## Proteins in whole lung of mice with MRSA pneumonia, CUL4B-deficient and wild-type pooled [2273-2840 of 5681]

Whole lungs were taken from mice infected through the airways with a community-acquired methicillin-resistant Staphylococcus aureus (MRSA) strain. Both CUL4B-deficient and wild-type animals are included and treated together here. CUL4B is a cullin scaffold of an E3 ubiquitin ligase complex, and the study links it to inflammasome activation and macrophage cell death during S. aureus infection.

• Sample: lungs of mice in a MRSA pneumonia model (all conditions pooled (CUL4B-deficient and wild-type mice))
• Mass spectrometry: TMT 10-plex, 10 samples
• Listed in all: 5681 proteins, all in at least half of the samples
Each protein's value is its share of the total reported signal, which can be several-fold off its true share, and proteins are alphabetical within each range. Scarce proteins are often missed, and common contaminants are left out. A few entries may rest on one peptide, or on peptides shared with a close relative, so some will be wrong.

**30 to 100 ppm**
symbol	name
Aamp	Angio-associated migratory protein
Abcf2	ATP-binding cassette sub-family F member 2
Abhd12	Lysophosphatidylserine lipase ABHD12
Abr	Active breakpoint cluster region-related protein
Acsf3	Malonate--CoA ligase ACSF3, mitochondrial
Acsm1	Acyl-coenzyme A synthetase ACSM1, mitochondrial
Acss3	Acyl-CoA synthetase short-chain family member 3, mitochondrial
Actn2	Alpha-actinin-2
Acy3	N-acyl-aromatic-L-amino acid amidohydrolase (carboxylate-forming)
Adam9	Disintegrin and metalloproteinase domain-containing protein 9
Adgrf5	Adhesion G protein-coupled receptor F5
Adi1	Acireductone dioxygenase
Aebp1	Adipocyte enhancer-binding protein 1
Afg3l2	Mitochondrial inner membrane m-AAA protease component AFG3L2
Ahsa1	Activator of 90 kDa heat shock protein ATPase homolog 1
Akap8	A-kinase anchor protein 8
Akr1e2	1,5-anhydro-D-fructose reductase
Aldoc	Fructose-bisphosphate aldolase C
Amy1	Alpha-amylase 1
Anapc1	Anaphase-promoting complex subunit 1
Ankhd1	Ankyrin repeat and KH domain-containing 1
Ankrd13a	Ankyrin repeat domain-containing protein 13A
Apaf1	Apoptotic protease-activating factor 1
Apcs	Serum amyloid P-component
Apobec2	C->U-editing enzyme APOBEC-2
Apoc3	Apolipoprotein C-III
Arfgap2	ADP-ribosylation factor GTPase-activating protein 2
Arfgap3	ADP-ribosylation factor GTPase-activating protein 3
Arg1	Arginase-1
Arhgef12	Rho guanine nucleotide exchange factor 12
Arid1a	AT-rich interactive domain-containing protein 1A
Armc8	Armadillo repeat-containing protein 8
Arpc5l	Actin-related protein 2/3 complex subunit 5-like protein
Arrb2	Beta-arrestin-2
Asap2	Arf-GAP with SH3 domain, ANK repeat and PH domain-containing protein 2
Atg4b	Cysteine protease
Atl2	Atlastin-2
Atp1b3	Sodium/potassium-transporting ATPase subunit beta-3
Atp5me	ATP synthase F(0) complex subunit e, mitochondrial
Atp5mg	ATP synthase F(0) complex subunit g, mitochondrial
Bag6	Large proline-rich protein BAG6
Bax	Apoptosis regulator BAX
Bcas3	BCAS3 microtubule associated cell migration factor
Bckdha	2-oxoisovalerate dehydrogenase subunit alpha
Bcl2l13	Bcl-2-like protein 13
Birc6	Dual E2 ubiquitin-conjugating enzyme/E3 ubiquitin-protein ligase BIRC6
Bltp3b	Bridge-like lipid transfer protein family member 3B
Bola2	BolA-like protein 2
Bpifa1	BPI fold-containing family A member 1
Bpifb1	BPI fold-containing family B member 1
Bsg	Basigin
Bst1	ADP-ribosyl cyclase/cyclic ADP-ribose hydrolase
Btd	Biotinidase
C1ra	Complement C1r-A subcomponent
C1s1	Complement C1s-1 subcomponent
Ca8	Carbonic anhydrase-related protein
Camk2g	Calcium/calmodulin-dependent protein kinase type II subunit gamma
Casp1	Caspase-1
Casp3	Caspase-3
Casp7	Caspase-7
Cav2	Caveolin-2
Cbr4	3-oxoacyl-[acyl-carrier-protein] reductase
Cbx1	Chromobox protein homolog 1
Ccdc126	Coiled-coil domain-containing protein 126
Ccdc9	Coiled-coil domain-containing protein 9
Ccs	Copper chaperone for superoxide dismutase
Cd34	Hematopoietic progenitor cell antigen CD34
Cd81	CD81 antigen
Cd82	CD82 antigen
Cdc23	Cell division cycle protein 23 homolog
Cdc40	Pre-mRNA-processing factor 17
Cdc42ep4	Cdc42 effector protein 4
Cdipt	CDP-diacylglycerol--inositol 3-phosphatidyltransferase
Cdk5	Cyclin-dependent kinase 5
Cdkn2aip	CDKN2A-interacting protein
Celf1	CUGBP Elav-like family member 1
Cep170	Centrosomal protein of 170 kDa
Cert1	Ceramide transfer protein
Ces1b	Carboxylic ester hydrolase
Cfd	Complement factor D
Cfhr4	Complement factor H-related 4
Cfp	Properdin
Cgnl1	Cingulin-like protein 1
Chchd3	MICOS complex subunit Mic19
Chm	Rab proteins geranylgeranyltransferase component A
Chmp2a	Charged multivesicular body protein 2a
Chmp3	Charged multivesicular body protein 3
Chordc1	Cysteine and histidine-rich domain-containing protein 1
Ciapin1	Anamorsin
Clcc1	Chloride channel CLIC-like protein 1
Clic6	Chloride intracellular channel protein 6
Clns1a	Methylosome subunit pICln
Cmas	CMP-N-acetylneuraminic acid synthase
Cnot3	CCR4-NOT transcription complex subunit 3
Col1a2	Collagen alpha-2(I) chain
Colec12	Collectin-12
Colgalt1	Procollagen galactosyltransferase 1
Cope	Coatomer subunit epsilon
Cops7a	COP9 signalosome complex subunit 7a
Copz1	Coatomer subunit zeta-1
Coq9	Ubiquinone biosynthesis protein
Cpb2	Carboxypeptidase B2
Cpn1	Carboxypeptidase N catalytic chain
Cpsf1	Cleavage and polyadenylation specificity factor subunit 1
Cpsf6	Cleavage and polyadenylation specificity factor subunit 6
Cpt1a	Carnitine O-palmitoyltransferase 1, liver isoform
Cr1l	Complement component receptor 1-like protein
Crnkl1	Crooked neck-like protein 1
Cryzl2	Quinone oxidoreductase-like protein 2
Csnk1a1	Casein kinase I isoform alpha
Csnk2a1	Casein kinase II subunit alpha
Csnk2a2	Casein kinase II subunit alpha'
Ctbp1	C-terminal-binding protein 1
Ctdp1	RNA polymerase II subunit A C-terminal domain phosphatase
Ctla2a	Protein CTLA-2-alpha
Cttnbp2nl	CTTNBP2 N-terminal-like protein
Cul4a	Cullin-4A
Cuta	Protein CutA
Cutc	Copper homeostasis protein cutC homolog
Cyp2s1	Cytochrome P450 2S1
Cyria	CYFIP-related Rac1 interactor A
Dag1	Dystroglycan 1
Dcaf8	DDB1- and CUL4-associated factor 8
Dera	Deoxyribose-phosphate aldolase
Dguok	Deoxyguanosine kinase, mitochondrial
Dhfr	Dihydrofolate reductase
Diaph2	Protein diaphanous homolog 2
Dis3	Exosome complex exonuclease RRP44
Dmd	Dystrophin
Dnajc1	DnaJ homolog subfamily C member 1
Dpp8	Dipeptidyl peptidase 8
Dsp	Desmoplakin
Dtx3l	E3 ubiquitin-protein ligase DTX3L
Dus3l	tRNA-dihydrouridine(47) synthase
Ear1	Eosinophil cationic protein 1
Ear2	Eosinophil cationic protein 2
Ecm1	Extracellular matrix protein 1
Edc4	Enhancer of mRNA-decapping protein 4
Edf1	Endothelial differentiation-related factor 1
Efl1	Elongation factor-like GTPase 1
Eif2b3	Eukaryotic translation initiation factor 2B, subunit 3
Eif3k	Eukaryotic translation initiation factor 3 subunit K
Eif5b	Eukaryotic translation initiation factor 5B
Eipr1	EARP and GARP complex-interacting protein 1
Elac2	Zinc phosphodiesterase ELAC protein 2
Elovl1	Very long chain fatty acid elongase 1
Emd	Emerin
Endod1	Endonuclease domain-containing 1 protein
Eng	Endoglin
Enpp4	Bis(5'-adenosyl)-triphosphatase enpp4
Entpd5	Ectonucleoside triphosphate diphosphohydrolase 5
Epb41l5	Band 4.1-like protein 5
Epn2	Epsin-2
Eps8l1	Epidermal growth factor receptor kinase substrate 8-like protein 1
Evi2b	Protein EVI2B
Evl	Ena/VASP-like protein
Exoc1	Exocyst complex component 1
Exoc4	Exocyst complex component 4
F10	Coagulation factor X
F13b	Coagulation factor XIII B chain
F5	Coagulation factor V
Fadd	FAS-associated death domain protein
Fahd1	Oxaloacetate tautomerase FAHD1, mitochondrial
Fahd2a	Oxaloacetate tautomerase Fahd2a, mitochondrial
Fam107b	Protein FAM107B
Fam114a2	Protein FAM114A2
Farp1	FERM, ARHGEF and pleckstrin domain-containing protein 1
Fbl	rRNA 2'-O-methyltransferase fibrillarin
Fdx1	Adrenodoxin, mitochondrial
Fdxr	NADPH:adrenodoxin oxidoreductase, mitochondrial
Fech	Ferrochelatase
Fip1l1	Pre-mRNA 3'-end-processing factor FIP1
Flot1	Flotillin-1
Fmo5	Flavin-containing monooxygenase 5
Fmr1	Synaptic functional regulator FMR1
Fnta	Protein farnesyltransferase/geranylgeranyltransferase type-1 subunit alpha
Fto	Alpha-ketoglutarate-dependent dioxygenase FTO
Fut11	GDP-fucose protein O-fucosyltransferase 4
Gaa	Lysosomal alpha-glucosidase
Gab1	GRB2-associated-binding protein 1
Gabarapl2	Gamma-aminobutyric acid receptor-associated protein-like 2
Galns	N-acetylgalactosamine-6-sulfatase
Galnt2	Polypeptide N-acetylgalactosaminyltransferase 2
Gatd1	Glutamine amidotransferase-like class 1 domain-containing protein 1
Gba1	Lysosomal acid glucosylceramidase
Gbp3	Guanylate-binding protein 3
Gbp6	Guanylate-binding protein 6
Gcc2	GRIP and coiled-coil domain-containing protein 2
Gfer	Sulfhydryl oxidase
Gfpt2	Glutamine--fructose-6-phosphate aminotransferase [isomerizing] 2
Gfus	GDP-L-fucose synthase
Ggct	Gamma-glutamylcyclotransferase
Ggps1	Geranylgeranyl pyrophosphate synthase
Git1	ARF GTPase-activating protein GIT1
Glipr2	Golgi-associated plant pathogenesis-related protein 1
Glrx5	Glutaredoxin-related protein 5, mitochondrial
Glyr1	Glyoxylate reductase 1 homolog
Gm7324	Predicted gene 7324
Gnai3	Guanine nucleotide-binding protein G(i) subunit alpha-3
Gne	Bifunctional UDP-N-acetylglucosamine 2-epimerase/N-acetylmannosamine kinase
Gnl1	Guanine nucleotide-binding protein-like 1
Gnpnat1	Glucosamine 6-phosphate N-acetyltransferase
Golga2	Golgin subfamily A member 2
Golga4	Golgin subfamily A member 4
Golph3	Golgi phosphoprotein 3
Gpcpd1	Glycerophosphocholine phosphodiesterase GPCPD1
Gpx2	Glutathione peroxidase
Gsk3a	Glycogen synthase kinase-3 alpha
Gtf2i	General transcription factor II-I
Guk1	Guanylate kinase
H13	Histocompatibility 13
H2-Ab1	H-2 class II histocompatibility antigen, A beta chain
H2-K1	H-2 class I histocompatibility antigen, K-B alpha chain
H2-Q10	H-2 class I histocompatibility antigen, Q10 alpha chain
Hbb-b1	Hemoglobin subunit beta-1
Hdac2	Histone deacetylase 2
Hdgfl2	Hepatoma-derived growth factor-related protein 2
Hdgfl3	Hepatoma-derived growth factor-related protein 3
Hectd1	E3 ubiquitin-protein ligase HECTD1
Hnrnpdl	Heterogeneous nuclear ribonucleoprotein D-like
Hnrnph3	Heterogeneous nuclear ribonucleoprotein H3
Homer3	Homer protein homolog 3
Hs2st1	Heparan sulfate 2-O-sulfotransferase 1
Hsd17b8	(3R)-3-hydroxyacyl-CoA dehydrogenase
Hspb8	Heat shock protein beta-8
Hspbp1	Hsp70-binding protein 1
Htatsf1	17S U2 SnRNP complex component HTATSF1
Igf2bp2	Insulin-like growth factor 2 mRNA-binding protein 2
Igf2r	Cation-independent mannose-6-phosphate receptor
Ighv1-81	Immunoglobulin heavy variable 1-81
Ighv4-1	Immunoglobulin heavy variable 4-1
Igkv12-44	Immunoglobulin kappa variable 12-44
Ik	Protein Red
Ikbkb	Inhibitor of nuclear factor kappa-B kinase subunit beta
Il1rn	Interleukin-1
Irf2bp2	Interferon regulatory factor 2-binding protein 2
Irf2bpl	Probable E3 ubiquitin-protein ligase IRF2BPL
Irgm1	Immunity-related GTPase family M protein 1
Itga2b	Integrin alpha-IIb
Itgb3	Integrin beta-3
Jcad	Junctional cadherin 5-associated protein
Jpt2	Jupiter microtubule associated homolog 2
Kdm1a	Lysine-specific histone demethylase 1A
Kgd4	Alpha-ketoglutarate dehydrogenase component 4
Kif1c	Kinesin-like protein KIF1C
Kif3b	Kinesin-like protein KIF3B
Kng2	Kininogen 2
Kpna4	Importin subunit alpha-3
L3hypdh	Trans-L-3-hydroxyproline dehydratase
Lamb2	Laminin subunit beta-2
Larp4b	La-related protein 4B
Lars2	Probable leucine--tRNA ligase, mitochondrial
Lbp	Lipopolysaccharide-binding protein
Lclat1	Lysocardiolipin acyltransferase 1
Lcp2	Lymphocyte cytosolic protein 2
Lgalsl	Galectin-related protein
Limd1	LIM domain-containing protein 1
Lman1	Protein ERGIC-53
Lnpep	Leucyl-cystinyl aminopeptidase
Lpcat3	Lysophospholipid acyltransferase 5
Lpl	Lipoprotein lipase
Lrrfip2	Leucine-rich repeat flightless-interacting protein 2
Lsm2	U6 snRNA-associated Sm-like protein LSm2
Lzic	Protein LZIC
Macrod1	ADP-ribose glycohydrolase MACROD1
Malt1	Mucosa-associated lymphoid tissue lymphoma translocation protein 1 homolog
Manba	Beta-mannosidase
Mapk13	Mitogen-activated protein kinase 13
Mark3	MAP/microtubule affinity-regulating kinase 3
Mat1a	S-adenosylmethionine synthase isoform type-1
Mavs	Mitochondrial antiviral-signaling protein
Mbd2	Methyl-CpG-binding domain protein 2
Mcee	Methylmalonyl-CoA epimerase, mitochondrial
Mcemp1	Mast cell-expressed membrane protein 1
Mecp2	Methyl-CpG-binding protein 2
Mecr	Enoyl-[acyl-carrier-protein] reductase, mitochondrial
Memo1	Protein MEMO1
Mesd	LRP chaperone MESD
Mgam	Maltase-glucoamylase
Mien1	Migration and invasion enhancer 1
Mif	Macrophage migration inhibitory factor
Mindy1	Ubiquitin carboxyl-terminal hydrolase MINDY-1
Mlycd	Malonyl-CoA decarboxylase, mitochondrial
Mob1b	MOB kinase activator 1B
Mob2	MOB kinase activator 2
Mocos	Molybdenum cofactor sulfurase
Mpc2	Mitochondrial pyruvate carrier 2
Mrc2	C-type mannose receptor 2
Mri1	Methylthioribose-1-phosphate isomerase
Mrtfb	Megakaryoblastic leukemia 2 isoform 3
Msrb3	Peptide-methionine (R)-S-oxide reductase
Mta3	Metastasis-associated protein MTA3
Mtch2	Mitochondrial carrier homolog 2
Mtm1	Myotubularin
Mtx2	Metaxin-2
Mybpc3	Myosin-binding protein C, cardiac-type
Mydgf	Myeloid-derived growth factor
Myl12a	Myosin, light chain 12A, regulatory, non-sarcomeric
Myl4	Myosin light chain 4
Myo5b	Unconventional myosin-Vb
Naa10	N-alpha-acetyltransferase 10
Naaa	N-acylethanolamine-hydrolyzing acid amidase
Nagk	N-acetyl-D-glucosamine kinase
Nat2	Arylamine N-acetyltransferase 2
Ncbp1	Nuclear cap-binding protein subunit 1
Ncbp2	Nuclear cap-binding protein subunit 2
Nckap1l	Nck-associated protein 1-like
Ndufa12	NADH dehydrogenase [ubiquinone] 1 alpha subcomplex subunit 12
Ndufa13	NADH dehydrogenase [ubiquinone] 1 alpha subcomplex subunit 13
Ndufa2	NADH dehydrogenase [ubiquinone] 1 alpha subcomplex subunit 2
Ndufab1	Acyl carrier protein
Ndufb5	NADH dehydrogenase [ubiquinone] 1 beta subcomplex subunit 5, mitochondrial
Ndufb7	NADH dehydrogenase [ubiquinone] 1 beta subcomplex subunit 7
Ndufb8	NADH dehydrogenase [ubiquinone] 1 beta subcomplex subunit 8, mitochondrial
Ndufb9	NADH dehydrogenase [ubiquinone] 1 beta subcomplex subunit 9
Ndufs4	NADH dehydrogenase [ubiquinone] iron-sulfur protein 4, mitochondrial
Necap2	Adaptin ear-binding coat-associated protein 2
Nek7	Serine/threonine-protein kinase Nek7
Nek9	Serine/threonine-protein kinase Nek9
Nmral1	NmrA-like family domain-containing protein 1
Nosip	Nitric oxide synthase-interacting protein
Npas4	Neuronal PAS domain-containing protein 4
Npc1	NPC intracellular cholesterol transporter 1
Npl	N-acetylneuraminate lyase
Nrbp1	Nuclear receptor-binding protein
Nrp1	Neuropilin-1
Nt5c	5'(3')-deoxyribonucleotidase, cytosolic type
Nt5dc1	5'-nucleotidase domain-containing protein 1
Nubp2	Cytosolic Fe-S cluster assembly factor NUBP2
Nucks1	Nuclear ubiquitous casein and cyclin-dependent kinase substrate 1
Nudcd1	NudC domain-containing protein 1
Nudt12	NAD-capped RNA hydrolase NUDT12
Nudt2	Bis(5'-nucleosyl)-tetraphosphatase [asymmetrical]
Nudt3	Diphosphoinositol polyphosphate phosphohydrolase 1
Nudt9	ADP-ribose pyrophosphatase, mitochondrial
Numb	Protein numb homolog
Nup54	Nuclear pore complex protein Nup54
Nup93	Nuclear pore complex protein Nup93
Orm2	Alpha-1-acid glycoprotein 2
Osbpl2	Oxysterol-binding protein-related protein 2
Ostc	Oligosaccharyltransferase complex subunit OSTC
Otud4	OTU domain-containing protein 4
Oxsr1	Serine/threonine-protein kinase OSR1
Pacs1	Phosphofurin acidic cluster sorting protein 1
Pag1	Phosphoprotein associated with glycosphingolipid-enriched microdomains 1
Paip1	Polyadenylate-binding protein-interacting protein 1
Paox	Peroxisomal N(1)-acetyl-spermine/spermidine oxidase
Pard6b	Partitioning defective 6 homolog beta
Parp4	Protein mono-ADP-ribosyltransferase PARP4
Pcif1	mRNA (2'-O-methyladenosine-N(6)-)-methyltransferase
Pdcd10	Programmed cell death protein 10
Pde2a	Phosphodiesterase
Pde3a	cGMP-inhibited 3',5'-cyclic phosphodiesterase 3A
Pdgfra	Platelet-derived growth factor receptor alpha
Pdk3	[Pyruvate dehydrogenase (acetyl-transferring)] kinase isozyme 3, mitochondrial
Pds5b	Sister chromatid cohesion protein PDS5 homolog B
Pef1	Peflin
Pex19	Peroxisomal biogenesis factor 19
Pfn2	Profilin-2
Pggt1b	Geranylgeranyl transferase type-1 subunit beta
Phf5a	PHD finger-like domain-containing protein 5A
Phldb1	Pleckstrin homology-like domain family B member 1
Pi4ka	Phosphatidylinositol 4-kinase alpha
Pigr	Polymeric immunoglobulin receptor
Pik3c3	Phosphatidylinositol 3-kinase catalytic subunit type 3
Pik3r1	Phosphatidylinositol 3-kinase regulatory subunit alpha
Pip4k2c	Phosphatidylinositol 5-phosphate 4-kinase type-2 gamma
Pklr	Pyruvate kinase
Plbd2	Putative phospholipase B-like 2
Pld3	5'-3' exonuclease PLD3
Plekha2	Pleckstrin homology domain-containing family A member 2
Plekhf2	Pleckstrin homology domain-containing family F member 2
Pltp	Phospholipid transfer protein
Pml	Protein PML
Pnpo	Pyridoxine-5'-phosphate oxidase
Poll	DNA polymerase lambda
Polr2c	DNA-directed RNA polymerase II subunit RPB3
Ppat	Amidophosphoribosyltransferase
Ppie	Peptidyl-prolyl cis-trans isomerase E
Ppif	Peptidyl-prolyl cis-trans isomerase F, mitochondrial
Ppil3	Peptidyl-prolyl cis-trans isomerase-like 3
Ppp1r12b	Protein phosphatase 1 regulatory subunit 12B
Ppp1r21	Protein phosphatase 1 regulatory subunit 21
Ppp2cb	Serine/threonine-protein phosphatase 2A catalytic subunit beta isoform
Ppp2r1b	Serine/threonine-protein phosphatase 2A 65 kDa regulatory subunit A beta isoform
Ppp4r3a	Serine/threonine-protein phosphatase 4 regulatory subunit 3A
Ppp6c	Serine/threonine-protein phosphatase 6 catalytic subunit
Preb	Prolactin regulatory element-binding protein
Prkca	Protein kinase C
Prkci	Protein kinase C iota type
Proc	Vitamin K-dependent protein C
Prpf3	U4/U6 small nuclear ribonucleoprotein Prp3
Prpf4	U4/U6 small nuclear ribonucleoprotein Prp4
Prrc2a	Protein PRRC2A
Psip1	PC4 and SFRS1-interacting protein
Psme4	Proteasome activator complex subunit 4
Pspc1	Paraspeckle component 1
Ptges2	Prostaglandin E synthase 2
Ptgfrn	Prostaglandin F2 receptor negative regulator
Ptp4a1	Protein tyrosine phosphatase type IVA 1
Ptpn23	Tyrosine-protein phosphatase non-receptor type 23
Ptpre	Receptor-type tyrosine-protein phosphatase
Ptprf	Receptor-type tyrosine-protein phosphatase F
Pum1	Pumilio homolog 1
Pycr2	Pyrroline-5-carboxylate reductase 2
Q3TQI7	Splicing factor C9orf78 homolog
Qrich1	Transcriptional regulator QRICH1
Rab27a	Ras-related protein Rab-27A
Rab32	Ras-related protein Rab-32
Rab4b	Ras-related protein Rab-4B
Rab9a	Ras-related protein Rab-9A
Rabep2	Rab GTPase-binding effector protein 2
Rabggta	Geranylgeranyl transferase type-2 subunit alpha
Rae1	mRNA export factor
Ralgapb	Ral GTPase-activating protein subunit beta
Rap2c	Ras-related protein Rap-2c
Raph1	Ras association (RalGDS/AF-6) and pleckstrin homology domains 1
Rasa3	Ras GTPase-activating protein 3
Rassf2	Ras association domain-containing protein 2
Raver1	Ribonucleoprotein PTB-binding 1
Rbck1	RanBP-type and C3HC4-type zinc finger-containing protein 1
Rbm10	RNA-binding protein 10
Rbm8a	RNA-binding protein 8A
Rbms1	RNA-binding motif, single-stranded-interacting protein 1
Rbp4	Retinol-binding protein 4
Rbpms	RNA-binding protein with multiple-splicing
Rcn2	Reticulocalbin-2
Rel	Proto-oncogene c-Rel
Reps1	RalBP1-associated Eps domain-containing protein 1
Reps2	RalBP1-associated Eps domain-containing protein 2
Rer1	Protein RER1
Retnlg	Resistin-like gamma
Rmdn1	Regulator of microtubule dynamics protein 1
Rnase4	Ribonuclease 4
Rnf20	E3 ubiquitin-protein ligase BRE1A
Rnps1	RNA-binding protein with serine-rich domain 1
RO60	RNA-binding protein Ro60
Rpe	Ribulose-phosphate 3-epimerase
Rpia	Ribose-5-phosphate isomerase
Rpl37a	Large ribosomal subunit protein eL43
Rragc	Ras-related GTP-binding protein C
RtcA	RNA 3'-terminal phosphate cyclase
Rwdd1	RWD domain-containing protein 1
S100a1	Protein S100
Saa2	Serum amyloid A-2 protein
Sarnp	SAP domain-containing ribonucleoprotein
Sart1	U4/U6.U5 tri-snRNP-associated protein 1
Sash1	SAM and SH3 domain-containing protein 1
Scamp3	Secretory carrier-associated membrane protein 3
Scrib	Protein scribble homolog
Scrn3	Secernin-3
Sdcbp	Syntenin-1
Sdf2l1	Stromal cell-derived factor 2-like protein 1
Sec62	Translocation protein SEC62
Sec63	Translocation protein SEC63 homolog
Septin6	Septin-6
Setd7	Histone-lysine N-methyltransferase SETD7
Sftpc	Pulmonary surfactant-associated protein C
Sh3bgrl3	SH3 domain-binding glutamic acid-rich-like protein 3
Sh3bp1	SH3 domain-binding protein 1
Shroom3	Protein Shroom3
Shtn1	Shootin-1
Skic2	Superkiller complex protein 2
Slc16a1	Monocarboxylate transporter 1
Slc1a5	Amino acid transporter
Slco2a1	Solute carrier organic anion transporter family member 2A1
Smarce1	SWI/SNF-related matrix-associated actin-dependent regulator of chromatin subfamily E member 1
Smtn	Smoothelin
Smu1	WD40 repeat-containing protein SMU1
Snap23	Synaptosomal-associated protein 23
Sncg	Gamma-synuclein
Snrnp40	U5 small nuclear ribonucleoprotein 40 kDa protein
Snrpe	Small nuclear ribonucleoprotein E
Snx18	Sorting nexin
Snx27	Sorting nexin-27
Son	Protein SON
Sorl1	Sortilin-related receptor
Sp1	Transcription factor Sp1
Spcs1	Microsomal signal peptidase 12 kDa subunit
Spcs2	Signal peptidase complex subunit 2
Spcs3	Signal peptidase complex subunit 3
Sra1	Steroid receptor RNA activator 1
Srp14	Signal recognition particle 14 kDa protein
Srp19	Signal recognition particle 19 kDa protein
Srpra	Signal recognition particle receptor subunit alpha
Srrm1	Serine/arginine repetitive matrix protein 1
Srsf5	Serine/arginine-rich splicing factor 5
Srsf7	Serine/arginine-rich splicing factor 7
Srsf9	Serine/arginine-rich splicing factor 9
Stam2	Signal transducing adapter molecule 2
Stambp	STAM-binding protein
Stat2	Signal transducer and activator of transcription
Stau1	Double-stranded RNA-binding protein Staufen homolog 1
Stfa1	Stefin-1
Stk26	Serine/threonine-protein kinase 26
Stk3	Non-specific serine/threonine protein kinase
Ston1	Stonin-1
Stub1	E3 ubiquitin-protein ligase CHIP
Stxbp3	Syntaxin-binding protein 3
Sumo1	Small ubiquitin-related modifier 1
Suox	Sulfite oxidase, mitochondrial
Supt6h	Transcription elongation factor SPT6
Syap1	Synapse-associated protein 1
Tax1bp3	Tax1-binding protein 3
Tbk1	Serine/threonine-protein kinase TBK1
Tcirg1	V-type proton ATPase subunit a
Tcn2	Transcobalamin-2
Tgoln1	Trans-Golgi network integral membrane protein 1
Tgtp2	T-cell-specific guanine nucleotide triphosphate-binding protein 2
Thnsl2	Threonine synthase-like 2
Timm13	Mitochondrial import inner membrane translocase subunit Tim13
Timp3	Metalloproteinase inhibitor 3
Tm9sf4	Transmembrane 9 superfamily member 4
Tma7	Translation machinery-associated protein 7
Tmcc2	Transmembrane and coiled-coil domains protein 2
Tmed7	Transmembrane p24-trafficking protein 7
Tnni2	Troponin I, fast skeletal muscle
Tnnt3	Troponin T, fast skeletal muscle
Tnrc6b	Trinucleotide repeat-containing gene 6B protein
Tom1	Target of Myb1 membrane trafficking protein
Tomm40	Mitochondrial import receptor subunit TOM40 homolog
Top2b	DNA topoisomerase 2-beta
Top3b	DNA topoisomerase 3-beta-1
Tor1b	Torsin-1B
Tor3a	Torsin-3A
Tpmt	Thiopurine S-methyltransferase
Trappc11	Trafficking protein particle complex subunit 11
Trappc12	Trafficking protein particle complex subunit 12
Trim21	RING-type E3 ubiquitin transferase
Trip6	Thyroid receptor-interacting protein 6
Trmt2a	tRNA (uracil-5-)-methyltransferase homolog A
Tsg101	Tumor susceptibility gene 101 protein
Txn2	Thioredoxin, mitochondrial
Ube2d3	Ubiquitin-conjugating enzyme E2 D3
Ube2r2	Ubiquitin-conjugating enzyme E2 R2
Ube4a	Ubiquitin conjugation factor E4 A
Ubr1	E3 ubiquitin-protein ligase UBR1
Ubxn7	UBX domain-containing protein 7
Ugt1a6	UDP-glucuronosyltransferase 1A6
Unc13d	Protein unc-13 homolog D
Upp1	Uridine phosphorylase 1
Urod	Uroporphyrinogen decarboxylase
Usp39	Ubiquitin carboxyl-terminal hydrolase 39
Uvrag	UV radiation resistance-associated protein
Vac14	Protein VAC14 homolog
Vamp8	Vesicle-associated membrane protein 8
Vcam1	Vascular cell adhesion protein 1
Vcpip1	Deubiquitinating protein VCPIP1
Vkorc1l1	Vitamin K epoxide reductase complex subunit 1-like protein 1
Vps28	Vacuolar protein sorting-associated protein 28 homolog
Vps4a	Vacuolar protein sorting-associated protein 4A
Vsnl1	Visinin-like protein 1
Vwa8	von Willebrand factor A domain-containing protein 8
Washc1	WASH complex subunit 1
Wasl	Actin nucleation-promoting factor WASL
Wbp11	WW domain-binding protein 11
Wdr33	pre-mRNA 3' end processing protein WDR33
Wdr44	WD repeat-containing protein 44
Wdr91	WD repeat-containing protein 91
Wipf3	WAS/WASL-interacting protein family member 3
Xpo7	Exportin-7
Xrcc6	ATP-dependent DNA helicase 2 subunit 1
Xrn1	5'-3' exoribonuclease 1
Zbtb8os	Protein archease
Zc3h15	Zinc finger CCCH domain-containing protein 15
Zfp638	Zinc finger protein 638
Zfr	Zinc finger RNA-binding protein
Znfx1	NFX1-type zinc finger-containing protein 1